Torsin-1A (TOR1A) in Homo sapiens (entries 1 to 201 of 604)

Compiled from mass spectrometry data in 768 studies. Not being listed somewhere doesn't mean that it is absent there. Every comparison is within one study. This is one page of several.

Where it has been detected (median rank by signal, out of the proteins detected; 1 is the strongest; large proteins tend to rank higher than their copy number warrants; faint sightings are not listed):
LGG275 astrocytoma cells | #310 of 5300 (1 study)
brain organoids (Homo sapiens with Oropouche virus) | #460 of 5200 (1 study)
iPSC-derived midbrain progenitor cells | #880 of 6700 (1 study)
NCI-H660 cells | #1100 of 9500 (1 study)
bile duct | #810 of 4600 (1 study)
cardiac fibroblasts | #890 of 3900 (1 study)
lens capsule | #380 of 700 (2 studies, 380 to 390)
fibroblasts (Homo sapiens with Human betaherpesvirus 5) | #1200 of 6900 (1 study)
iPSC-derived endothelial cells | #1200 of 6700 (1 study)
OV231 cells | #1300 of 7200 (1 study)
Flp-In T-REx 293 cells | #1500 of 8300 (1 study)
placenta barrier model | #1500 of 7000 (1 study)
glioma stem cells | #1500 of 7000 (3 studies, 1400 to 3600)
occipital artery | #1200 of 4200 (1 study)
temporal artery | #1200 of 4200 (1 study)
C-28/I2 cells | #1200 of 3800 (1 study)
low-density neutrophils | #1100 of 3200 (1 study)
CD4+ CAR-T cells | #1500 of 5100 (1 study)
liver spheroids | #1600 of 5900 (1 study)
cancer-associated fibroblasts | #1700 of 6700 (2 studies, 1400 to 2000)
NCH82 cells | #1100 of 2600 (1 study)
A549 cells (Homo sapiens with Human adenovirus C serotype 5) | #1600 of 5600 (1 study)
N/TERT-1 keratinocytes | #1800 of 6900 (1 study)
iPSC-derived astrocytes | #1800 of 6800 (4 studies, 1400 to 3400)
organotypic epidermis | #1800 of 6700 (1 study)
colon cancer cells | #1700 of 6100 (1 study)
AML blasts | #1700 of 5800 (2 studies, 1100 to 2300)
endothelial cells | #1500 of 4300 (1 study)
blood neutrophils | #1400 of 3800 (9 studies, middle half 830 to 1600)
BT-549 cells | #1700 of 5900 (4 studies, 1500 to 3200)
MCF7 and T47D cells | #2000 of 7400 (1 study)
SaOS-2 cells | #1700 of 5400 (2 studies, 1500 to 1800)
adrenal gland | #1900 of 6900 (2 studies, 1700 to 2100)
head and neck squamous cell carcinoma tumor | #2200 of 9200 (1 study)
LS174T cells | #1800 of 6000 (1 study)
sputum | #1200 of 2600 (1 study)
iPSC-derived microglia | #1900 of 6700 (2 studies, 1800 to 2100)
dermal fibroblasts | #1800 of 5700 (8 studies, middle half 1500 to 2200)
BE(2)-C cells | #2100 of 7400 (1 study)
1BR3-hTERT cells | #2100 of 7400 (1 study)
DKFZ-BT66 cells | #1800 of 5700 (1 study)
EA.hy926 cells | #2200 of 7900 (2 studies, 1800 to 2500)
bone marrow stromal stem cells | #1500 of 3700 (1 study)
fibroblasts | #1900 of 5700 (6 studies, 1400 to 2700)
BT-20 cells | #1900 of 6000 (2 studies, 1400 to 2500)
proximal tubular epithelial cells | #2000 of 6400 (1 study)
NUGC-4 cells | #1200 of 2300 (1 study)
leukemic stem/progenitor cells | #2200 of 7800 (1 study)
LX-2 cells | #2100 of 7300 (2 studies, 1800 to 2500)
monocyte-derived macrophages | #1900 of 5700 (7 studies, 1400 to 2500)
diffuse intrinsic pontine glioma cells | #1400 of 3300 (1 study)
fibroblasts (Homo sapiens with human cytomegalovirus) | #2000 of 6600 (1 study)
AC16 cells | #2000 of 6500 (2 studies, 1900 to 2200)
THP-1 macrophages | #1800 of 4900 (7 studies, 1500 to 3200)
myospheres | #1300 of 2500 (1 study)
HFFF-TERT fibroblasts (Homo sapiens with Human betaherpesvirus 5) | #2100 of 7000 (2 studies, 2100 to 2200)
RH36 cells | #1700 of 4300 (1 study)
U-87 MG cells | #2300 of 7900 (2 studies, 1900 to 2700)
PEO1 cells | #2100 of 6300 (1 study)
bladder cancer cell lines | #1800 of 4900 (1 study)
neutrophils | #1500 of 3100 (4 studies, 1100 to 1600)
astrocytes | #1800 of 4800 (2 studies, 1200 to 2400)
hTERT-BJ-5ta fibroblasts | #1300 of 2300 (1 study)
CD8+ CAR-T cells | #2100 of 6400 (1 study)
LM2 cells | #2300 of 7400 (1 study)
prostate tumor orthograft (Homo sapiens with Mus musculus) | #1500 of 3000 (1 study)
microglia | #2300 of 7200 (1 study)
CD8+ T cells | #1500 of 2900 (1 study)
HFE145 cells | #1300 of 2400 (1 study)
VM-Cub-1 cells | #1300 of 2400 (1 study)
OV81.2 cells | #2300 of 7200 (1 study)
HFF-1 cells (Homo sapiens with Human betaherpesvirus 5) | #2000 of 5100 (1 study)
glioblastoma stem cells | #1500 of 2900 (2 studies, 670 to 2300)
iPSC-derived dopaminergic neurons | #2600 of 8800 (1 study)
MV4-11 cells | #2300 of 6700 (5 studies, 1900 to 4000)
Hs 578T cells | #2100 of 5600 (2 studies, 1300 to 2900)
HL-60 cells | #2100 of 5700 (3 studies, 2100 to 2300)
RD cells | #2500 of 7700 (2 studies, 2200 to 2800)
tumor-associated macrophages | #1900 of 4700 (2 studies, 1400 to 2500)
SK-MEL-147 cells | #2500 of 8000 (1 study)
cultured adipocytes | #2200 of 6000 (1 study)
1321N1 cells | #2900 of 11000 (1 study)
HUVEC | #2300 of 6500 (5 studies, 1200 to 3700)
thoracic aorta | #2400 of 6800 (1 study)
endothelial colony forming cells | #2600 of 8300 (1 study)
monocytes | #1500 of 2800 (1 study)
T47D cells | #2000 of 4800 (7 studies, 1700 to 3200)
tear fluid | #1400 of 2400 (2 studies, 1000 to 1800)
pleura | #2200 of 5500 (1 study)
cervical squamous cell carcinoma cells | #2300 of 6300 (1 study)
mobilized peripheral blood CD34+ cells | #2700 of 8300 (1 study)
SU.86.86 cells | #2600 of 7900 (1 study)
OVCAR-3 cells | #2800 of 8700 (2 studies, 1500 to 4000)
monocyte-derived mature dendritic cells (Homo sapiens with Human alphaherpesvirus 2) | #1800 of 3900 (1 study)
bronchoalveolar lavage fluid | #2000 of 4600 (1 study)
PNT1A cells | #2200 of 5300 (1 study)
BJ fibroblasts | #1500 of 2500 (1 study)
monocytes (Homo sapiens with Zika virus) | #1600 of 2800 (1 study)
blood | #1800 of 3400 (1 study)
acute myeloid leukemia cells | #2000 of 4300 (1 study)
NCI-H292 cells | #2300 of 6000 (1 study)
pancreatic cancer cells | #2400 of 6300 (3 studies, 1800 to 3400)
A375R cells | #2300 of 5600 (1 study)
QBI-293 cells | #2500 of 7000 (1 study)
left ventricle myocardium | #1600 of 2800 (1 study)
mature monocyte-derived dendritic cells | #1900 of 3800 (1 study)
HT-1080 cells | #2200 of 5000 (5 studies, 1500 to 2900)
BLM cells | #2700 of 7700 (1 study)
NB4 cells | #2100 of 4900 (2 studies, 1400 to 2900)
CD4+ T cells | #2700 of 7700 (2 studies, 2100 to 3200)
dermal lymphatic endothelial cells | #2100 of 4600 (1 study)
monocyte-derived mature dendritic cells | #1900 of 3900 (1 study)
BT40 cells | #2100 of 4600 (1 study)
podocytes | #1500 of 2400 (1 study)
HFFF-TERT fibroblasts (Homo sapiens with Vaccinia virus) | #2600 of 6900 (2 studies, 1700 to 3500)
Ewing sarcoma xenograft tumors (Homo sapiens with Mus musculus) | #2300 of 5600 (1 study)
Flp-In 293 cells | #2700 of 7700 (1 study)
iPSC-derived macrophages | #2300 of 5300 (3 studies, 1900 to 3600)
U251 cells | #2300 of 5400 (3 studies, 2300 to 3900)
MCF7 cells | #2300 of 5400 (23 studies, middle half 1500 to 3000)
SUM159PT cells | #2300 of 5600 (5 studies, 1300 to 3100)
HaCaT cells | #2600 of 7100 (4 studies, 1200 to 3400)
HCC1937 cells | #2000 of 4100 (1 study)
DKFZ-BT40 cells | #2400 of 5600 (1 study)
bone marrow mesenchymal stromal cells | #2200 of 4800 (2 studies)
NCI-H929 cells | #2900 of 8500 (1 study)
HSMM-C3 cells | #2000 of 4100 (1 study)
HFFF-TERT fibroblasts | #2600 of 6900 (2 studies, 1700 to 3600)
RPE1 cells | #2200 of 4600 (3 studies, 2000 to 2400)
mature monocyte-derived dendritic cells (Homo sapiens with human herpesvirus 2) | #2000 of 3800 (1 study)
umbilical vein endothelial cells | #2400 of 5900 (3 studies, 1700 to 2800)
granulosa cells | #2200 of 4600 (3 studies, 2000 to 2500)
A2780 cells | #2700 of 7300 (3 studies, 2600 to 3100)
MKL-1 cells (Homo sapiens with Merkel cell polyomavirus) | #2000 of 3900 (1 study)
Tig120 fibroblasts | #1900 of 3500 (1 study)
SH-SY5Y cells | #2800 of 7500 (11 studies, middle half 2500 to 3500)
blood outgrowth endothelial cells | #3000 of 8300 (1 study)
SK-MEL-28 cells | #3400 of 11000 (1 study)
skin fibroblasts | #2200 of 4500 (5 studies, 1400 to 5400)
VCaP cells | #2600 of 6300 (2 studies, 2500 to 2600)
hepatic stellate cells | #2600 of 6400 (1 study)
T24 cells | #2500 of 5700 (3 studies, 1500 to 3900)
cardiac endothelial cells | #3000 of 8400 (1 study)
monocyte-derived mature dendritic cells (Homo sapiens with Human alphaherpesvirus 1) | #2100 of 3900 (1 study)
fibroblasts (Homo sapiens with Murine respirovirus) | #2800 of 7300 (1 study)
bone marrow mesenchymal stem cells | #2500 of 5500 (2 studies, 1700 to 3200)
peripheral blood leukemia cells | #2500 of 5600 (3 studies, 2200 to 2500)
SW1710 cells | #1700 of 2500 (1 study)
ML-2 cells | #2500 of 5800 (1 study)
MRC-5 cells (Homo sapiens with Simian adenovirus Y25 with Severe acute respiratory syndrome coronavirus 2) | #2600 of 5900 (1 study)
HFF-1 cells | #2400 of 5400 (3 studies, 2200 to 3700)
HPNE cells | #2400 of 4900 (1 study)
pericytes | #2700 of 6500 (1 study)
MRC-5 cells | #2600 of 5900 (1 study)
WI-38 cells | #1700 of 2500 (1 study)
bone marrow mesenchymal progenitor cells | #2000 of 3500 (1 study)
lung adenocarcinoma cells | #2800 of 7100 (2 studies, 2000 to 3700)
cholangiocytes | #2900 of 7500 (1 study)
A549 cells (Homo sapiens with Influenza A virus) | #2800 of 7100 (4 studies, 2500 to 3600)
urothelial tumoroids | #2100 of 3800 (1 study)
THP-1 macrophages (Homo sapiens with Vaccinia virus) | #2900 of 7200 (1 study)
coronary artery endothelial cells | #2300 of 4800 (1 study)
valve interstitial cells | #2900 of 7600 (1 study)
hepatocyte-like cells | #1900 of 3300 (1 study)
Huh7 cells (Homo sapiens with SARS coronavirus) | #2700 of 6500 (1 study)
RC-K8 cells | #3000 of 7800 (1 study)
primary hepatocytes | #2500 of 5400 (2 studies, 2200 to 2800)
AML cells | #2600 of 5800 (4 studies, 1800 to 3300)
peripheral blood AML blasts | #2500 of 5500 (1 study)
HCCLM3 cells | #2600 of 5800 (1 study)
MIA PaCa-2 cells | #2700 of 6100 (7 studies, 1800 to 3400)
HEK293 Flp-In cells | #3100 of 8400 (1 study)
NCI-H1975 cells | #3100 of 7900 (1 study)
colorectal cancer organoids | #2700 of 6300 (2 studies, 2200 to 3200)
liver sinusoidal endothelial cells | #2800 of 6800 (1 study)
blood platelets | #2100 of 3700 (2 studies, 1900 to 2300)
liver endothelial cells | #3200 of 8400 (1 study)
HCT-15 cells | #2500 of 5400 (1 study)
OECM-1 cells | #2800 of 6700 (1 study)
mature monocyte-derived dendritic cells (Homo sapiens with human herpesvirus 1) | #2100 of 3800 (1 study)
iPSC-derived midbrain dopaminergic neurons | #2900 of 6800 (2 studies, 2600 to 3100)
aortic endothelial cells | #2700 of 6100 (2 studies, 2300 to 3200)
glioblastoma cells | #3000 of 7200 (3 studies, 2300 to 3000)
skeletal muscle myotubes | #2000 of 3400 (2 studies, 1600 to 2500)
NB1 cells | #3200 of 8300 (2 studies, 2600 to 3800)
MEL202 R625G-DEG cells | #3100 of 7900 (1 study)
SiHa cells (Homo sapiens with Human papillomavirus type 16) | #2200 of 3900 (1 study)
platelets | #2100 of 3500 (3 studies, 1900 to 2700)
RPMI-8226 cells | #2800 of 6200 (2 studies, 2600 to 3000)
synovial fibroblasts | #2700 of 6000 (1 study)
GAMG cells | #3000 of 7000 (2 studies, 2200 to 3800)
T cells | #2300 of 4100 (4 studies, 1400 to 2900)
colorectal tumor | #3200 of 8000 (2 studies, 1600 to 4800)
ARPE-19 cells | #2900 of 6600 (2 studies, 2800 to 3000)
liver | #2500 of 4900 (13 studies, middle half 2400 to 2900)
3D bone model | #2100 of 3300 (1 study)
hepatocytes | #2400 of 4500 (5 studies, 1800 to 2500)
Huh7 cells | #3100 of 7400 (9 studies, middle half 2700 to 3900)
lung endothelial cells | #3300 of 8500 (1 study)
cancer cell lines | #3000 of 6900 (2 studies, 2200 to 3900)
hTERT RPE-1 cells | #3100 of 7100 (3 studies, 1600 to 3500)